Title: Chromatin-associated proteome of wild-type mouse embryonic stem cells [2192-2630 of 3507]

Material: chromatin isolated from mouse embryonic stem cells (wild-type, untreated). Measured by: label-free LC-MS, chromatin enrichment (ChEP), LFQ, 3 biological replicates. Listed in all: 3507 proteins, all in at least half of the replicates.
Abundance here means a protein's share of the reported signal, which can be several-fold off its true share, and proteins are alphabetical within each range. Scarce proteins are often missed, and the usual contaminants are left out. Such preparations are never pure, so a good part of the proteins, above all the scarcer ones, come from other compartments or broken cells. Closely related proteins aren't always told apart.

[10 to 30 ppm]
2700097O09Rik
5730507C01Rik
Aamp
Abr
Abraxas1
Acaca
Acd
Actr2
Actr5
Acyp1
Add1
Adissp
Adrm1
Aebp2
Agrn
Aimp1
Ajuba
Aldh9a1
Ankfy1
Ankrd17
Anxa4
Ap1g1
Ap1m1
Ap2s1
Aptx
Arf6
Arhgap19
Arid3a
Ark2n
Arl14ep
Arl6ip4
Arl6ip6
Arpc2
Arpp19
Asf1a
Ate1
Atf2
Atn1
Atp1a1
Atp5f1b
Atp6v1c1
Atp6v1e1
Atp6v1h
Atxn3
Babam2
Banp
Baz2b
Bcap31
Bpnt1
Brms1l
Brox
Brsk2
Bub1
C1d
Ca2
Cab39
Calcoco1
Capg
Cast
Casz1
Cbfa2t2
Cbr3
Cbx2
Ccdc124
Ccdc174
Ccdc59
Ccs
Cd2ap
Cdc34
Cdc45
Cdk8/Cdk19
Cdyl2
Cenph
Cenpo
Cenpp
Cetn3
Chmp1a
Chmp5
Cic
Cirbp
Clasp1
Clasp2
Clasrp
Clspn
Cnot9
Coasy
Cog2
Cog3
Cog5
Copz1
Cry1
Csnk1d
Ctnnal1
Ctps1
Cul4a
Cux1
Cyb5r3
Cyp51a1
D8Ertd738e
Dcaf4
Dcaf7
Dcakd
Dda1
Derpc
Dhcr7
Dhfr
Dhx30
Dmd
Dnm1l
Dnttip1
Dpysl2
Dr1
Dsn1
Dtl
Dus2
Dusp9
E2f4
Eaf1
Ecpas
Eif2b1
Eif2b3
Eif2s3y
Eif3j1/Eif3j2
Eif4a2
Eif5
Epc1
Epc2
Epha2
Epm2aip1
Ercc6
Erich1
Etv5
Etv6
Exoc4
Exoc8
Fam76a
Fam83h
Fanca
Fbxo28
Fh
Fhl3
Foxp1
Fpgs
Fra10ac1
Fxr2
Gbx2/Gbx1
Gigyf2
Gins2
Git1
Gm10778
Gm14401
Gmeb2
Gnb2
Grb10
Gstm1
Gtf2h4
Gtpbp1
Gzf1
Haspin
Hgs
Hip1
Hmg20b
Hmgxb4
Hrob
Hsd17b11
Hsd17b12
Hspd1
Hyou1
Ide
Idi1
Ing3
Ing4
Ing5
Itsn1
Ivns1abp
Jpt1
Kat2a
Katna1
Kdm1b
Khdrbs3
Kif13b
Klc1
Klf13
Klf2
Klf3
Kmt2c
Kmt5c
Kntc1
Lama5
Lancl2
Larp1
Lcor
Ldhb
Lims1
Lin54
Lman1
Lsg1
Lsm8
Ly75
Maea
Maml1
Map1s
Map2k1
Map2k7
Map4
Mapk3
Mark2
Mau2
Mbip
Mcm9
Mcph1
Mecp2
Med18
Med19
Med22
Med26
Med28
Med29
Med30
Med4
Med8
Melk
Mettl1
Mia2
Mllt1
Mob1a/Mob1b
Mri1
Msi2
Mtmr9
Mvd
Mynn
Myo18a
Myo1c
Mysm1
N4bp2l2
Nab2
Naca
Nae1
Napg
Ncoa6
Ndc80
Nde1
Nedd8
Nes
Nkap
Nme1
Nme7
Nob1
Nol12
Nsd2
Ntmt1
Nudcd3
Nufip2
Ostf1
Pabpc4
Pafah1b3
Pak4
Pawr
Pbdc1
Pced1b
Pcmt1
Pdlim7
Pdxdc1
Pef1
Peg3
Pgm3
Pgpep1
Pgrmc2
Phf12
Phf21a
Pias1
Pik3c3
Plekhf1
Pmf1
Pole3
Polr2d
Polr2i
Polr2j
Polr3g
Pot1
Ppfibp1
Ppm1b
Ppp1r2
Ppp2r5c
Ppp4r3b
Prdm10
Prpf40b
Prps1
Prr14l
Psma3
Psmd9
Psme1
Psmg2
Psrc1
Ptgr1
Ptpn1
Ptpn11
Pycr2
Qdpr
Rab11b/Rab11a
Rab18
Rad17
Ramac
Ranbp10
Ranbp9
Rbl1
Rbm15b
Rdh11
Rdx
Recql
Recql4
Reep4
Rere
Rnf169
Rnf213
Rnpc3
rp9
Rpap3
Rpl22l1
Rpl29
Rplp2
Rpn2
Rpp40
Rps26
Rsrc1
S100pbp
Sar1a
Sec14l1
Sec22b
Sec24a
Sec24b
Senp6
Septin1
Serpinh1
Setd6
Sfmbt2
Sgta
Shmt2
Ska3
Skp2
Smarca1
Smc1b
Sms
Smug1
Snf8
Snrnp27
Soat1
Spc24
Spc25
Spice1
Spindoc
Srp14
Srp68
Srp72
Stk24
Stk38
Stt3a
Stub1
Syk
Tacc3
Tada3
Taf8
Tango6
Tbc1d15
Tbrg1
Tcf7l1
Tfdp1
Thap11
Tia1
Tinf2
Tk1
Tle5
Trim6
Trmt61a
Tsen2
Tsen54
Tsn
Tssc4
Ttc14
Ttc33
Ttc5
Tuba4a
Tubb3
Tubgcp2
Tubgcp3
Twf2
Uba6
Ubap2
Ube2v2
Ube2z
Ube3c
Ubl7
Ubox5
Ubr1
Ufc1
Use1
Usp10
Usp22
Usp3
Usp42
Vac14
Vapb
Vps72
Wars1
Wdr26
Wdr77
Yes1
Ythdf2
Zbed5
Zbtb21
Zbtb34
Zbtb44
Zc3h10
Zcchc10
Zcchc4
Zfand1
Zfp1
Zfp42
Zfp512b
Zfp64
Zfp7
Zfp975
Zfp979
Zgpat
Znf148
Znf22
Znf385a
Znf518a
Znf532
Znf574
Znf668
Znf706
Znf710
Znf740
Znf771
Znf787
Zrsr2
Zwilch
Zwint